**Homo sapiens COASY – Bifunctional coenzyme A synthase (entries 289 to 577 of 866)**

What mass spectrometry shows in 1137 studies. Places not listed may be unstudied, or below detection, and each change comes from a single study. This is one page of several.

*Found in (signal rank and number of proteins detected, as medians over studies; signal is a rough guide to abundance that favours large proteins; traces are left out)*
  breast tumor: rank 1700 of 4100 (7 studies, 1300 to 2300)
  N/TERT keratinocytes: rank 1800 of 4700 (1 study)
  pericytes: rank 2100 of 6500 (1 study)
  H460 cells: rank 2100 of 6500 (1 study)
  microglia: rank 2200 of 7200 (1 study)
  pancreatic tumor: rank 2400 of 8200 (2 studies, 2200 to 2500)
  MCF-7 cells: rank 2100 of 6400 (19 studies, middle half 1500 to 3000)
  mature monocyte-derived dendritic cells (Homo sapiens with human herpesvirus 2): rank 1600 of 3800 (1 study)
  dermis: rank 1300 of 2500 (2 studies, 1100 to 1500)
  PLB-985 cells: rank 2000 of 5900 (1 study)
  urine: rank 1300 of 2300 (1 study)
  bladder cancer cell lines: rank 1800 of 4900 (1 study)
  dental pulp stem cells: rank 1700 of 4400 (1 study)
  placenta: rank 1100 of 1600 (1 study)
  thyroid: rank 1200 of 1900 (1 study)
  peripheral blood leukemia cells: rank 2000 of 5600 (3 studies, 1700 to 2000)
  BLM cells: rank 2300 of 7700 (1 study)
  cerebral cortex: rank 2000 of 5500 (5 studies, 1200 to 2800)
  umbilical vein endothelial cells: rank 2000 of 5900 (3 studies, 1900 to 2800)
  SK-MEL-2 cells: rank 2200 of 6600 (1 study)
  granulosa cells: rank 1700 of 4000 (4 studies, 1400 to 2000)
  brain microvascular endothelial cells: rank 1900 of 4900 (5 studies, 1400 to 2800)
  EA.hy926 cells: rank 2400 of 7900 (2 studies, 2100 to 2600)
  hippocampus: rank 1700 of 4200 (3 studies, 1200 to 1800)
  ocular surface: rank 1100 of 1600 (1 study)
  synovial fibroblasts: rank 2100 of 6000 (1 study)
  HPAF-II cells: rank 1700 of 3800 (2 studies, 1600 to 1700)
  pancreatic neuroendocrine neoplasm: rank 2200 of 7000 (1 study)
  Capan-2 cells: rank 1600 of 3700 (2 studies, 1300 to 1900)
  AC16 cells: rank 2200 of 6500 (2 studies, 1500 to 2900)
  AsPC-1 cells: rank 2000 of 5300 (2 studies, 1200 to 2800)
  PeTa cells: rank 1600 of 3700 (1 study)
  parietal cortex: rank 1600 of 3700 (1 study)
  iPSC-derived neurons: rank 2200 of 6900 (5 studies, 1400 to 3400)
  BT-474 cells: rank 2100 of 5800 (4 studies, 1400 to 3400)
  SW1990 cells: rank 2300 of 7000 (1 study)
  right atrium: rank 2000 of 5200 (2 studies, 1900 to 2100)
  NB1 cells: rank 2500 of 8300 (2 studies, 2000 to 3000)
  U937 cells: rank 2100 of 5800 (5 studies, 2000 to 2200)
  pheochromocytoma cells: rank 1600 of 3600 (1 study)
  peripheral blood mononuclear cells: rank 2100 of 6100 (4 studies, 1400 to 3800)
  colorectal tumor: rank 1700 of 4000 (5 studies, 1700 to 3100)
  medulla oblongata: rank 1500 of 2900 (1 study)
  CHP-212 cells: rank 1200 of 1900 (1 study)
  left atrium: rank 2000 of 5300 (1 study)
  143B cells: rank 1900 of 4500 (1 study)
  U1 cells (Homo sapiens with Human immunodeficiency virus 1): rank 2200 of 6400 (1 study)
  blood neutrophils: rank 1800 of 4100 (5 studies, 1200 to 2000)
  CD8+ T cells: rank 1500 of 2800 (2 studies)
  LGG275 astrocytoma cells: rank 2000 of 5300 (1 study)
  right atrial appendage: rank 1700 of 3900 (1 study)
  colon: rank 1800 of 4400 (6 studies, 1300 to 2400)
  SNU-387 cells: rank 2200 of 6300 (2 studies, 1500 to 3000)
  skeletal muscle: rank 1500 of 3100 (8 studies, middle half 1400 to 1800)
  amnion: rank 1300 of 2100 (1 study)
  colon mucosa: rank 1700 of 3700 (4 studies, 1500 to 1800)
  Huh7 cells (Homo sapiens with MERS coronavirus): rank 2300 of 6900 (1 study)
  type 2 skeletal muscle fibers: rank 1200 of 1900 (1 study)
  occipital artery: rank 1800 of 4200 (1 study)
  SK-MEL-28 cells: rank 2300 of 7000 (2 studies, 2100 to 2600)
  gingival fibroblasts (Homo sapiens with Human alphaherpesvirus 1): rank 2000 of 5200 (1 study)
  nasal epithelium ALI culture: rank 1800 of 4300 (1 study)
  carotid artery: rank 1300 of 2200 (1 study)
  SEM cells: rank 2600 of 8100 (1 study)
  KG-1a cells: rank 2200 of 6000 (1 study)
  HPDE cells: rank 1400 of 2500 (1 study)
  dermal microvascular endothelial cells: rank 2300 of 6700 (2 studies, 1900 to 2700)
  pericytes (Homo sapiens with Human immunodeficiency virus 1 with Severe acute respiratory syndrome coronavirus 2): rank 2300 of 6500 (1 study)
  nasal epithelium ALI culture (Homo sapiens with Severe acute respiratory syndrome coronavirus 2): rank 1900 of 4300 (1 study)
  cancer cell lines: rank 2400 of 6900 (2 studies, 1300 to 3400)
  trigeminal ganglion: rank 1400 of 2300 (1 study)
  pancreatic ductal adenocarcinoma xenograft (Homo sapiens with Mus musculus): rank 1500 of 2800 (1 study)
  hepatic progenitor cells: rank 1700 of 3400 (1 study)
  mobilized peripheral blood CD34+ cells: rank 2600 of 8300 (1 study)
  JeKo-1 cells: rank 2100 of 5500 (1 study)
  white matter: rank 1700 of 3600 (3 studies, 1500 to 3000)
  SK-HEP-1 cells: rank 1700 of 3600 (1 study)
  MelJuSo cells: rank 2000 of 5000 (2 studies, 1100 to 2900)
  CD34+ bone marrow cells: rank 1800 of 4100 (1 study)
  HFF-1 cells: rank 2100 of 5400 (3 studies, 2000 to 2800)
  bone marrow mesenchymal progenitor cells: rank 1700 of 3500 (1 study)
  T-ALL cells: rank 2500 of 7500 (1 study)
  tonsil: rank 2000 of 5000 (1 study)
  WPMY-1 cells: rank 1600 of 3100 (1 study)
  visceral adipose tissue: rank 1400 of 2400 (2 studies, 1300 to 1500)
  HK-2 cells (Homo sapiens with Severe acute respiratory syndrome coronavirus 2): rank 1900 of 4300 (1 study)
  WaGa cells (Homo sapiens with Merkel cell polyomavirus): rank 1900 of 4200 (1 study)
  PC-3 cells: rank 2200 of 5800 (10 studies, middle half 1900 to 2400)
  SET-2 cells: rank 2200 of 5900 (1 study)
  HUVEC: rank 2300 of 6500 (5 studies, 1700 to 3900)
  heart: rank 1900 of 4300 (2 studies, 1700 to 2100)
  leukemic stem/progenitor cells: rank 2600 of 7800 (1 study)
  diffuse intrinsic pontine glioma cells: rank 1700 of 3300 (1 study)
  memory T cells: rank 2200 of 5500 (1 study)
  PSN1 cells: rank 2700 of 8900 (1 study)
  BJ-5ta cells: rank 2300 of 6400 (1 study)
  EOL-1 cells: rank 2200 of 5900 (1 study)
  naive pluripotent stem cells: rank 1900 of 4300 (1 study)
  mature monocyte-derived dendritic cells (Homo sapiens with human herpesvirus 1): rank 1800 of 3800 (1 study)
  cerebral organoids: rank 2400 of 6500 (6 studies, 1500 to 3100)
  HEK293T cells (Homo sapiens with Severe acute respiratory syndrome coronavirus 2): rank 2100 of 5200 (1 study)
  stem cell-derived cardiomyocyte aggregates: rank 1900 of 4000 (1 study)
  pericytes (Homo sapiens with Severe acute respiratory syndrome coronavirus 2): rank 2400 of 6500 (1 study)
  dermal fibroblasts: rank 2200 of 5300 (8 studies, middle half 1700 to 3200)
  pancreatic duct-like organoids: rank 2100 of 5200 (2 studies, 1700 to 2500)
  293T cells (Homo sapiens with Severe acute respiratory syndrome coronavirus 2): rank 2600 of 7600 (1 study)
  PL-21 cells: rank 2300 of 5700 (1 study)
  H4 cells: rank 2100 of 5100 (1 study)
  iPSC-derived astrocytes: rank 2500 of 6800 (4 studies, 2000 to 3000)
  T cells: rank 1600 of 3000 (5 studies, 1200 to 2300)
  naive T cells: rank 2200 of 5400 (1 study)
  NIH:OVCAR-3 cells: rank 2100 of 4900 (1 study)
  293T cells: rank 2600 of 7600 (1 study)
  PNT1A cells: rank 2200 of 5300 (1 study)
  conventional CD4+ T cells: rank 1600 of 3000 (1 study)
  Kasumi-1 cells: rank 2000 of 4500 (3 studies, 1200 to 2200)
  CD4+ CAR-T cells: rank 2100 of 5100 (1 study)
  KGN cells: rank 1900 of 4100 (3 studies, 1800 to 2100)
  ME-1 cells: rank 2300 of 5800 (1 study)
  pancreatic β-like cell spheroids: rank 1500 of 2400 (1 study)
  skin fibroblasts: rank 2000 of 4300 (8 studies, middle half 1700 to 2300)
  induced regulatory T cells: rank 1800 of 3500 (1 study)
  activated CD4+ T cells: rank 1800 of 3400 (1 study)
  neutrophils: rank 1700 of 3200 (3 studies, 1600 to 1900)
  BxPC-3 cells: rank 1800 of 3300 (3 studies, 1400 to 1800)
  Caki-1 cells: rank 1400 of 2200 (1 study)
  H1944 cells: rank 1600 of 2700 (1 study)
  anterior lens capsule: rank 2300 of 5500 (1 study)
  U251 cells: rank 2000 of 4500 (2 studies, 1600 to 2500)
  LN-18 cells: rank 1500 of 2300 (1 study)
  thrombus: rank 1500 of 2300 (1 study)
  DKFZ-BT66 cells: rank 2300 of 5700 (1 study)
  prefrontal cortex: rank 2800 of 8500 (1 study)
  lung tumor: rank 2100 of 4700 (5 studies, 1800 to 4500)
  induced pluripotent stem cells: rank 2700 of 7700 (14 studies, middle half 2400 to 3200)
  thoracic aorta: rank 2500 of 6800 (1 study)
  DAOY cells: rank 2400 of 5900 (2 studies, 2300 to 2400)
  CFPAC-1 cells: rank 1500 of 2300 (1 study)
  U2OS cells: rank 2500 of 6600 (13 studies, middle half 2000 to 3300)
  glioblastoma stem cells: rank 1800 of 3400 (1 study)
  cardiac organoids: rank 2200 of 5200 (2 studies, 1800 to 2600)
  H4 neuroglioma cells: rank 1800 of 3500 (1 study)
  myotubes: rank 1800 of 3500 (2 studies, 1400 to 2200)
  SD-1 cells: rank 2300 of 5700 (1 study)
  gingival crevicular fluid (Homo sapiens with microbial community): rank 1500 of 2500 (1 study)
  A549 cells (Homo sapiens with Simian adenovirus Y25 with Severe acute respiratory syndrome coronavirus 2): rank 2500 of 6400 (1 study)
  MDA-MB-231 cells: rank 2200 of 4900 (25 studies, middle half 1700 to 2600)
  pancreatic stellate cells: rank 2000 of 4200 (1 study)
  astrocytes: rank 2200 of 4800 (2 studies, 1200 to 3100)
  MCF7 and T47D cells: rank 2700 of 7400 (1 study)
  monocytes: rank 1700 of 2900 (4 studies, 960 to 2100)
  teratoma: rank 1800 of 3400 (1 study)
  AML cells: rank 2400 of 5800 (4 studies, 1200 to 3400)
  ovarian tumor: rank 2700 of 7300 (3 studies, 1800 to 3000)
  MKN cells: rank 1500 of 2200 (1 study)
  femoral artery: rank 1900 of 3600 (1 study)
  KURAMOCHI cells: rank 2200 of 5100 (1 study)
  MO3.13 cells: rank 1800 of 3200 (1 study)
  hTERT-BJ-5ta fibroblasts: rank 1500 of 2300 (1 study)
  monocyte-derived macrophages: rank 2100 of 4300 (9 studies, middle half 1600 to 2500)
  prostate cancer organoids: rank 2600 of 7100 (1 study)
  iPSC-derived cardiac cells: rank 2600 of 6800 (1 study)
  HCCLM3 cells: rank 2400 of 5800 (1 study)
  RMG-1 cells: rank 1600 of 2500 (1 study)
  RKO cells: rank 2300 of 5200 (9 studies, middle half 1800 to 2800)
  glioblastoma tumor: rank 1800 of 3100 (1 study)
  HT-1080 cells: rank 2200 of 5000 (5 studies, 1300 to 3200)
  HPAC cells: rank 2100 of 4300 (2 studies, 1600 to 2500)
  telencephalic organoids: rank 2400 of 5900 (1 study)
  foreskin fibroblasts: rank 2300 of 5100 (2 studies, 1900 to 2700)
  Huh7 cells (Homo sapiens with Severe acute respiratory syndrome coronavirus 2): rank 2400 of 5900 (2 studies, 2300 to 2500)
  OVSAHO cells: rank 2200 of 5000 (1 study)
  iris: rank 1700 of 2800 (1 study)
  lentoid bodies: rank 3000 of 8700 (1 study)
  monocyte-derived mature dendritic cells (Homo sapiens with Human alphaherpesvirus 2): rank 2000 of 3900 (1 study)
  brown adipocytes: rank 1800 of 3100 (1 study)
  A-498 cells: rank 2300 of 5300 (2 studies, 2100 to 2600)
  NCI-H1568 cells: rank 2700 of 7200 (1 study)
  testis: rank 2400 of 5700 (1 study)
  temporal lobe: rank 2000 of 3800 (1 study)
  MOLT-4 cells: rank 2500 of 6100 (1 study)
  hippocampal graft (Homo sapiens with Mus musculus): rank 2800 of 7600 (1 study)
  H226 cells: rank 1800 of 3100 (1 study)
  2-cell embryo: rank 2500 of 6100 (1 study)
  Huh7 xenograft tumor (Homo sapiens with Mus musculus): rank 2100 of 4400 (1 study)
  carotid atherosclerotic plaque: rank 2200 of 4400 (1 study)
  hepatocyte-like cells: rank 1900 of 3300 (1 study)
  Expi293F cells: rank 1900 of 3400 (1 study)
  double-positive cells: rank 2500 of 5800 (1 study)
  regulatory T cells: rank 1800 of 3100 (1 study)
  HMC3 cells: rank 2900 of 8100 (2 studies, 1600 to 4200)
  MD55A3 cells: rank 2900 of 7700 (1 study)
  soleus muscle: rank 2200 of 4700 (2 studies, 1500 to 3000)
  HFE145 cells: rank 1600 of 2400 (1 study)
  cancer-associated fibroblasts: rank 2700 of 6700 (2 studies, 2400 to 3000)
  choroid plexus organoids: rank 2600 of 6300 (1 study)
  LOUCY cells: rank 2000 of 3600 (1 study)
  Huh-7 Lunet cells: rank 1700 of 2700 (1 study)
  interventricular septum: rank 2400 of 5400 (1 study)
  CD3+ T cells: rank 1800 of 3100 (1 study)
  neuroblastoma cells: rank 2000 of 3800 (1 study)
  craniopharyngioma: rank 2000 of 3600 (1 study)
  SUIT-2 cells: rank 1700 of 2500 (1 study)
  HAP1 cells: rank 2800 of 7100 (11 studies, middle half 2300 to 3700)
  iPSC-derived endothelial cells: rank 2700 of 6700 (1 study)
  OCI cells: rank 1800 of 2900 (1 study)
  kidney tubular epithelial cells: rank 3200 of 9200 (1 study)
  SK-N-SH cells (Homo sapiens with Severe acute respiratory syndrome coronavirus 2): rank 2300 of 4600 (1 study)
  lung: rank 1900 of 3400 (7 studies, 1500 to 2400)
  1321N1 cells: rank 3500 of 11000 (1 study)
  HCT116 cells: rank 2600 of 6000 (21 studies, middle half 2100 to 2900)
  Hs 766T cells: rank 1800 of 2700 (1 study)
  SK-MEL-147 cells: rank 3000 of 8000 (1 study)
  KM12 cells: rank 2500 of 5500 (2 studies, 2400 to 2600)
  Burkitt lymphoma tumor: rank 2400 of 4900 (1 study)
  HEL cells: rank 2500 of 5500 (1 study)
  low-grade serous ovarian carcinoma cell lines: rank 2500 of 5500 (1 study)
  motor cortex: rank 1900 of 3000 (1 study)
  oral squamous cell carcinoma: rank 2300 of 4600 (1 study)
  temporal artery: rank 2200 of 4200 (1 study)
  macrophages: rank 2000 of 3600 (2 studies, 1500 to 2600)
  small airway: rank 1700 of 2600 (1 study)
  olfactory neuroepithelial cells: rank 1800 of 2900 (1 study)
  adipose tissue mast cells: rank 1900 of 3000 (1 study)
  HPNE cells: rank 2400 of 4900 (1 study)
  MKN45 cells: rank 1700 of 2400 (1 study)
  renal proximal tubular epithelial cells (Homo sapiens with BK polyomavirus): rank 3000 of 7500 (1 study)
  monocyte-derived mature dendritic cells (Homo sapiens with Human alphaherpesvirus 1): rank 2100 of 3900 (1 study)
  renal proximal tubular epithelial cells: rank 3000 of 7500 (1 study)
  THP-1 cells (Homo sapiens with Mycobacterium marinum): rank 1900 of 3100 (1 study)
  SU.86.86 cells: rank 3100 of 7900 (1 study)
  CCRF-CEM cells: rank 2100 of 3600 (1 study)
  dermal lymphatic endothelial cells: rank 2300 of 4600 (1 study)
  placental villi (Homo sapiens with Zika virus): rank 2000 of 3200 (1 study)
  RPE1 cells: rank 1900 of 3000 (3 studies, 1300 to 3100)
  2102Ep cells: rank 2000 of 3200 (1 study)
  myoblasts: rank 2000 of 3400 (1 study)
  CD8+ CAR-T cells: rank 2800 of 6400 (1 study)
  ALL-SIL cells: rank 2000 of 3300 (1 study)
  A673 cells: rank 2700 of 5900 (2 studies, 2200 to 3200)
  HUVEC-CS cells: rank 2700 of 5900 (1 study)
  myoblasts (Homo sapiens with Zika virus): rank 2000 of 3300 (1 study)
  Ishikawa cells: rank 2500 of 5400 (2 studies, 1400 to 3700)
  SK-N-BE(2) cells (Homo sapiens with Human alphaherpesvirus 3): rank 2600 of 5600 (1 study)
  cardiac microtissue: rank 2000 of 3300 (1 study)
  cartilage chondrocytes: rank 1900 of 3100 (1 study)
  colon cancer cells: rank 2700 of 6100 (1 study)
  BT-549 cells: rank 2900 of 7000 (3 studies, 1100 to 4500)
  pancreatic tumor epithelium: rank 2000 of 3200 (1 study)
  H1975 cells: rank 1900 of 3000 (1 study)
  OVCAR-8 cells: rank 2800 of 6300 (2 studies, 2200 to 3400)
  trophoblast stem cells: rank 2600 of 5200 (2 studies, 2100 to 3000)
  Merkel cell carcinoma xenograft tumor (Homo sapiens with Mus musculus): rank 3700 of 11000 (1 study)
  intrahepatic cholangiocarcinoma cell lines: rank 1800 of 2700 (1 study)
  iPSC-derived retinal pigment epithelium: rank 3100 of 7600 (1 study)
  urinary bladder: rank 2400 of 4600 (1 study)
  Panc-1 cells: rank 2900 of 6600 (5 studies, 960 to 3400)
  coronary artery smooth muscle cells: rank 2100 of 3600 (2 studies, 2100 to 2200)
  liver sinusoidal endothelial cells: rank 2900 of 6800 (1 study)
  NLF cells: rank 2100 of 3600 (1 study)
  SNU-C5 cells (Homo sapiens with Escherichia coli): rank 3400 of 9100 (1 study)
  head and neck squamous cell carcinoma tumor: rank 3400 of 9200 (1 study)
  P12-ICHIKAWA cells: rank 2100 of 3300 (1 study)
  premotor cortex: rank 2200 of 3700 (1 study)
  limbal epithelial stem cells: rank 2300 of 4100 (1 study)
  SaOS-2 cells: rank 3000 of 7000 (1 study)
  brain endothelial cells: rank 3300 of 8500 (1 study)
  neurons: rank 2700 of 5800 (1 study)
  SUM159PT cells: rank 2700 of 5600 (5 studies, 1300 to 4800)
  HPB-ALL cells: rank 2100 of 3200 (1 study)
  germinal vesicle oocytes: rank 2800 of 6000 (1 study)
  RCC4 cells: rank 2900 of 6300 (1 study)
  lung endothelial cells: rank 3300 of 8500 (1 study)
  CD8+ T cell clones: rank 1900 of 2800 (1 study)
  SUP-T1 cells: rank 2000 of 3100 (1 study)
  ECRF24 cells: rank 2100 of 3300 (1 study)
  liver endothelial cells: rank 3300 of 8400 (1 study)
  JHOC-5 cells: rank 3000 of 6900 (2 studies, 2200 to 3900)
  tumor pericytes: rank 2700 of 5600 (1 study)
  Caco-2 cells (Homo sapiens with Severe acute respiratory syndrome coronavirus 2): rank 2600 of 5100 (4 studies, 1400 to 2800)
  skeletal muscle myotubes: rank 2100 of 3400 (2 studies, 2000 to 2300)
  SK-BR-3 cells: rank 2400 of 4400 (2 studies, 2000 to 2900)
  MDA-MB-468 cells: rank 3500 of 8800 (2 studies, 2800 to 4100)
  kidney endothelial cells: rank 3400 of 8500 (1 study)
  DKFZ-BT40 cells: rank 2800 of 5600 (1 study)
  hepatic stellate cells: rank 3000 of 6400 (1 study)
  A2780 cells: rank 3200 of 7300 (3 studies, 1200 to 3500)
  urothelial cells (Homo sapiens with BK polyomavirus): rank 3200 of 7500 (1 study)
  middle temporal gyrus: rank 2100 of 3200 (1 study)